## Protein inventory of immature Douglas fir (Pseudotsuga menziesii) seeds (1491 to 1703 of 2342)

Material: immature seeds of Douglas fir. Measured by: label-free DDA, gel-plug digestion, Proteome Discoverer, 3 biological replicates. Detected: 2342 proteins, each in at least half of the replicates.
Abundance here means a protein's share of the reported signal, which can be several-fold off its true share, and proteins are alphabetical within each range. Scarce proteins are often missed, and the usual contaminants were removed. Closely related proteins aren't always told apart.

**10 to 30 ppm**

| gene or accession | protein name |
| --- | --- |
| PSME_00000046-RA | sucrose synthase 2 |
| PSME_00000130-RA | indole-3-glycerol phosphate synthase, chloroplastic-like |
| PSME_00000783-RA | uroporphyrinogen decarboxylase |
| PSME_00000880-RA | Succinate dehydrogenase 5 |
| PSME_00001027-RA | coiled-coil domain-containing protein 25 |
| PSME_00001215-RA | casein kinase II subunit alpha-like isoform X2 |
| PSME_00001219-RA | putative formamidase C869.04 isoform X2 |
| PSME_00001470-RA | proline synthase co-transcribed bacterial homolog protein isoform X2 |
| PSME_00001495-RA | malate dehydrogenase, glyoxysomal |
| PSME_00001971-RA | H(\+)-transporting atpase plant/fungi plasma membrane type, putative |
| PSME_00002297-RA | enolase 1-like |
| PSME_00002358-RA | phosphoenolpyruvate carboxykinase |
| PSME_00002450-RA | heterogeneous nuclear ribonucleoprotein 1 |
| PSME_00002578-RA | protein transport protein Sec24-like At3g07100 |
| PSME_00003039-RA | probable aquaporin PIP2-2 |
| PSME_00003134-RA | WD-40 repeat-containing protein MSI4-like |
| PSME_00003233-RA | pheophytinase, chloroplastic |
| PSME_00003421-RA | cytochrome c |
| PSME_00003586-RA | probable phosphoribosylformylglycinamidine synthase, chloroplastic/mitochondrial |
| PSME_00003658-RA | NADH-ubiquinone oxidoreductase 20.9 kDa subunit |
| PSME_00003885-RA | probable dolichyl-diphosphooligosaccharide--protein glycosyltransferase subunit 3B |
| PSME_00003888-RA | ER membrane protein complex subunit 1 |
| PSME_00003891-RA | zinc finger CCCH domain-containing protein 8-like isoform X1 |
| PSME_00003908-RA | 1,2-dihydroxy-3-keto-5-methylthiopentene dioxygenase 2 |
| PSME_00004228-RA | ferredoxin-dependent glutamate synthase, chloroplastic isoform X1 |
| PSME_00004725-RA | beta-fructofuranosidase, insoluble isoenzyme CWINV1 isoform X1 |
| PSME_00004737-RA | prohibitin-1, mitochondrial |
| PSME_00004917-RA | probable acyl-activating enzyme 18, peroxisomal isoform X1 |
| PSME_00005435-RA | single-stranded DNA-binding protein WHY1, chloroplastic-like isoform X2 |
| PSME_00005563-RA | vacuolar protein sorting-associated protein 4B |
| PSME_00005592-RA | 26S proteasome non-ATPase regulatory subunit 6 |
| PSME_00005834-RA | translocase of chloroplast 34, chloroplastic |
| PSME_00005897-RA | eukaryotic translation initiation factor 3 subunit J-like isoform X2 |
| PSME_00006186-RA | citrate synthase, mitochondrial |
| PSME_00006614-RA | aldehyde dehydrogenase family 3 member H1 |
| PSME_00006796-RA | U2 small nuclear ribonucleoprotein B'' |
| PSME_00006965-RA | Actin-like ATPase superfamily protein isoform 1 |
| PSME_00007365-RA | Coatomer subunit delta |
| PSME_00007384-RA | dihydroflavonol-4-reductase-like |
| PSME_00007495-RA | bifunctional epoxide hydrolase 2 |
| PSME_00007502-RA | mannose-1-phosphate guanyltransferase alpha isoform X1 |
| PSME_00007504-RA | histidinol dehydrogenase, chloroplastic isoform X1 |
| PSME_00007847-RA | AP-2 complex subunit alpha-1 |
| PSME_00007928-RA | presequence protease 2, chloroplastic/mitochondrial-like isoform X2 |
| PSME_00008439-RA | protein SLOW GREEN 1, chloroplastic |
| PSME_00008845-RA | elongation factor 1-gamma 2-like |
| PSME_00009107-RA | dynamin-related protein 3A |
| PSME_00009858-RA | amidophosphoribosyltransferase, chloroplastic-like |
| PSME_00010391-RA | Long-chain acyl-CoA synthetase 6 |
| PSME_00010581-RA | nardilysin |
| PSME_00010666-RA | Nuclear transport factor 2 family protein, putative |
| PSME_00010984-RA | enhancer of mRNA-decapping protein 4 |
| PSME_00011517-RA | protein ROOT HAIR DEFECTIVE 3 homolog 1 |
| PSME_00011569-RA | ubiquitin thioesterase otubain-like |
| PSME_00011670-RA | putative clathrin assembly protein At5g35200 |
| PSME_00013038-RA | 66 kDa stress protein isoform X1 |
| PSME_00013250-RA | heterogeneous nuclear ribonucleoprotein Q isoform X2 |
| PSME_00013743-RA | developmentally-regulated G-protein 3 |
| PSME_00013768-RA | LIM domain-containing protein WLIM1 isoform X1 |
| PSME_00013998-RA | protein transport protein Sec24-like At4g32640 isoform X2 |
| PSME_00014443-RA | polyadenylate-binding protein RBP47B' isoform X1 |
| PSME_00014795-RA | ubiquitin-conjugating enzyme E2 variant 1D |
| PSME_00015084-RA | cinnamoyl-CoA reductase 1-like |
| PSME_00015718-RA | 3-isopropylmalate dehydrogenase 2, chloroplastic |
| PSME_00015903-RA | eukaryotic translation initiation factor 4G |
| PSME_00016249-RA | thiamine thiazole synthase 2, chloroplastic-like |
| PSME_00016293-RA | deSI-like protein At4g17486 |
| PSME_00016437-RA | LIM domain-containing protein WLIM1 isoform X1 |
| PSME_00016682-RA | phosphoprotein ECPP44-like |
| PSME_00016773-RA | transcription initiation factor IIB |
| PSME_00017058-RA | Uncharacterized protein isoform 2 |
| PSME_00017170-RA | probable aldo-keto reductase 1-like |
| PSME_00017555-RA | SNF1-related protein kinase regulatory subunit gamma-1-like |
| PSME_00017665-RA | serine--glyoxylate aminotransferase |
| PSME_00017674-RA | probable methyltransferase PMT14 |
| PSME_00018242-RA | delta-1-pyrroline-5-carboxylate synthase |
| PSME_00018319-RA | peptidyl-prolyl cis-trans isomerase NIMA-interacting 4 |
| PSME_00018336-RA | alpha-galactosidase |
| PSME_00018453-RA | flowering time control protein FCA-like isoform X5 |
| PSME_00018691-RA | ATP-dependent Clp protease proteolytic subunit 2, mitochondrial-like |
| PSME_00018749-RA | LOW QUALITY PROTEIN: GMP synthase |
| PSME_00018978-RA | probable methionine--tRNA ligase |
| PSME_00019162-RA | probable L-ascorbate peroxidase 6, chloroplastic isoform X1 |
| PSME_00019428-RA | probable nucleolar protein 5-2 |
| PSME_00019628-RA | 26S proteasome non-ATPase regulatory subunit 5 |
| PSME_00019910-RA | probable protein arginine N-methyltransferase 3 |
| PSME_00019923-RA | peroxidase 31 |
| PSME_00020175-RA | uninformative |
| PSME_00020382-RA | outer envelope pore protein 16, chloroplastic |
| PSME_00020438-RA | aquaporin PIP1-3-like |
| PSME_00020576-RA | protein ECERIFERUM 26-like |
| PSME_00020790-RA | ATP-dependent Clp protease proteolytic subunit-related protein 3, chloroplastic |
| PSME_00020934-RA | hydroxyacylglutathione hydrolase cytoplasmic |
| PSME_00020935-RA | hydroxyacylglutathione hydrolase cytoplasmic |
| PSME_00021543-RA | serine carboxypeptidase 1 |
| PSME_00022277-RA | 2-oxoglutarate (2OG) and Fe(II)-dependent oxygenase superfamily protei |
| PSME_00022324-RA | D-3-phosphoglycerate dehydrogenase 1, chloroplastic |
| PSME_00022495-RA | heterogeneous nuclear ribonucleoprotein 1-like isoform X1 |
| PSME_00022570-RA | 4-coumarate--CoA ligase-like 1 |
| PSME_00022708-RA | lysosomal Pro-X carboxypeptidase-like |
| PSME_00022950-RA | Uncharacterized protein isoform 1 |
| PSME_00023262-RA | V-type proton ATPase subunit E |
| PSME_00023444-RA | peptidase family protein |
| PSME_00024380-RA | GEM-like protein 5 |
| PSME_00024393-RA | proline-rich receptor-like protein kinase PERK15 |
| PSME_00024734-RA | UDP-arabinopyranose mutase 1 |
| PSME_00024969-RA | FRIGIDA-like protein 3 |
| PSME_00025034-RA | phosphoribosylamine--glycine ligase |
| PSME_00025367-RA | succinate dehydrogenase subunit 5, mitochondrial |
| PSME_00025544-RA | putative glucose-6-phosphate 1-epimerase |
| PSME_00026005-RA | ATP-dependent 6-phosphofructokinase 3-like |
| PSME_00026049-RA | not_annotated |
| PSME_00026338-RA | Uncharacterized protein TCM_006340 |
| PSME_00026488-RA | Alpha-amylase isozyme 2A |
| PSME_00026655-RA | ERAD-associated E3 ubiquitin-protein ligase component HRD3A |
| PSME_00026747-RA | Sucrose phosphate synthase 3F isoform 5 |
| PSME_00026944-RA | zinc finger CCCH domain-containing protein 24 |
| PSME_00027247-RA | nuclear autoantigenic sperm protein |
| PSME_00027809-RA | 3-dehydroquinate synthase, chloroplastic |
| PSME_00027822-RA | ranBP2-type zinc finger protein At1g67325-like |
| PSME_00028016-RA | 2-alkenal reductase (NADP(+)-dependent)-like |
| PSME_00028107-RA | UDP-glucose 6-dehydrogenase 4 |
| PSME_00028178-RA | retinol dehydrogenase 12-like |
| PSME_00028297-RA | vacuolar protein sorting-associated protein 26B |
| PSME_00028437-RA | phytochrome-associated serine/threonine-protein phosphatase |
| PSME_00028685-RA | outer envelope pore protein 16-3, chloroplastic/mitochondrial |
| PSME_00028776-RA |  |
| PSME_00029121-RA | outer envelope protein 61 |
| PSME_00029160-RA | eukaryotic translation initiation factor 1A |
| PSME_00029229-RA | Calcium-binding EF-hand family protein |
| PSME_00029235-RA | pyruvate decarboxylase 2 |
| PSME_00029794-RA | Periplasmic beta-glucosidase |
| PSME_00030252-RA | probable enoyl-CoA hydratase, mitochondrial |
| PSME_00030912-RA | eukaryotic translation initiation factor 3 subunit F |
| PSME_00031234-RA | bifunctional 3-dehydroquinate dehydratase/shikimate dehydrogenase, chloroplastic-like |
| PSME_00031251-RA | hypersensitive-induced response protein 1 |
| PSME_00031431-RA | U3 small nucleolar RNA-associated protein 18 homolog |
| PSME_00031495-RA | isoflavone reductase-like protein |
| PSME_00032134-RA | probable prolyl 4-hydroxylase 6 |
| PSME_00032225-RA | 12-oxophytodienoate reductase 2-like isoform X2 |
| PSME_00032758-RA | glutathione reductase, chloroplastic |
| PSME_00032898-RA | aldose 1-epimerase |
| PSME_00033826-RA | allene oxide cyclase 2, chloroplastic-like |
| PSME_00034630-RA | signal recognition particle subunit SRP72 |
| PSME_00034743-RA | AP-4 complex subunit mu, partial |
| PSME_00035160-RA | 4-coumarate--CoA ligase-like 7 |
| PSME_00035171-RA | probable UMP/CMP kinase 3 isoform X1 |
| PSME_00035192-RA | GPN-loop GTPase 1 homolog isoform X2 |
| PSME_00035373-RA | Olee1-like protein |
| PSME_00035423-RA | GDSL esterase/lipase At2g23540 |
| PSME_00035685-RA | glycoside hydrolase family 79 amino-terminal domain protein |
| PSME_00035770-RA | nuclear pore complex protein NUP50A |
| PSME_00036143-RA | eukaryotic translation initiation factor 2 subunit 3-like |
| PSME_00036545-RA | rho GDP-dissociation inhibitor 1-like |
| PSME_00036688-RA |  |
| PSME_00036887-RA | ATP synthase CF1 beta chain (chloroplast) |
| PSME_00037049-RA | DEAD-box ATP-dependent RNA helicase 37-like |
| PSME_00037349-RA | spartin-like |
| PSME_00037977-RA | heat shock 22 kDa protein, mitochondrial isoform X1 |
| PSME_00038361-RA | methyl-CpG-binding domain-containing protein 11-like |
| PSME_00038632-RA | ribosomal L1 domain-containing protein 1 isoform X1 |
| PSME_00038709-RA | phytoene synthase 2, chloroplastic-like |
| PSME_00039725-RA | mannan endo-1,4-beta-mannosidase 7 |
| PSME_00040104-RA | caleosin isoform X1 |
| PSME_00040213-RA | peroxisomal membrane protein 11D-like |
| PSME_00040415-RA | ATP-dependent RNA helicase-like protein DB10 |
| PSME_00042189-RA | ras-related protein RABH1e-like |
| PSME_00042741-RA | RAB GTPase B1C isoform 1 |
| PSME_00042913-RA | DPP6 N-terminal domain-like protein |
| PSME_00042934-RA | FAS-associated factor 2 |
| PSME_00043118-RA | not_annotated |
| PSME_00043770-RA | ADP-ribosylation factor-like protein 8B |
| PSME_00043924-RA | NAP1-related protein 2-like isoform X2 |
| PSME_00044122-RA | serine-threonine kinase receptor-associated protein-like |
| PSME_00044298-RA | peroxidase 5 |
| PSME_00044726-RA | GDSL esterase/lipase At5g22810 |
| PSME_00044802-RA | not_annotated |
| PSME_00045315-RA | protein CYPRO4 |
| PSME_00045501-RA | probable ribokinase isoform X1 |
| PSME_00045686-RA | lon protease homolog, mitochondrial-like, partial |
| PSME_00046118-RA | LOW QUALITY PROTEIN: poly(rC)-binding protein 4 |
| PSME_00046521-RA | ribonuclease 1-like |
| PSME_00046523-RA | probable protein phosphatase 2C 44 |
| PSME_00046769-RA | urease |
| PSME_00047486-RA | methylcrotonoyl-CoA carboxylase beta chain, mitochondrial |
| PSME_00047495-RA | Delta(3,5)-Delta(2,4)-dienoyl-CoA isomerase |
| PSME_00047624-RA | dihydrolipoyllysine-residue acetyltransferase component 1 of pyruvate dehydrogenase complex, mitochondrial isoform X1 |
| PSME_00047769-RA | glyoxylate/succinic semialdehyde reductase 1 |
| PSME_00047911-RA | calmodulin |
| PSME_00048526-RA | ubiquitin-fold modifier-conjugating enzyme 1 |
| PSME_00048855-RA | methyl-CpG-binding domain-containing protein 11-like |
| PSME_00049325-RA | protein SRG1-like |
| PSME_00049459-RA | probable transcription factor PosF21 |
| PSME_00049880-RA | nuclear pore complex protein NUP93A |
| PSME_00050511-RA | eukaryotic translation initiation factor 3 subunit C |
| PSME_00050779-RA | protein SUPPRESSOR OF GENE SILENCING 3-like |
| PSME_00051006-RA | 24-methylene lophenol C-24 methyltransferase |
| PSME_00051936-RA | IAA-amino acid hydrolase ILR1-like 6 |
| PSME_00052104-RA | protein mago nashi homolog |
| PSME_00052770-RA | cysteine-rich receptor-like protein kinase 10 |
| PSME_00053194-RA | phosphoserine aminotransferase 2, chloroplastic-like, partial |
| PSME_00053522-RA | 60S ribosomal protein L35-like |
| PSME_00053923-RA | lipoamide acyltransferase component of branched-chain alpha-keto acid dehydrogenase complex, mitochondrial isoform X2 |
| PSME_00054019-RA | probable cinnamyl alcohol dehydrogenase 1 |
| PSME_00055105-RA | major allergen Pru ar 1 |
| PSME_00055559-RA | 3-oxo-Delta(4,5)-steroid 5-beta-reductase |
| PSME_00055903-RA | serine/threonine-protein phosphatase 6 regulatory ankyrin repeat subunit B-like |
| PSME_00055987-RA | putative GDP-L-fucose synthase 2 |
| PSME_00056062-RA | probable rhamnose biosynthetic enzyme 1 |
| PSME_00056511-RA | aspartic proteinase nepenthesin-1-like |
| PSME_00056819-RA | ribosomal L1 domain-containing protein 1 isoform X1 |
| PSME_00056854-RA | glycylpeptide N-tetradecanoyltransferase 1 |
| PSME_00056929-RA | alpha-1,4-glucan-protein synthase |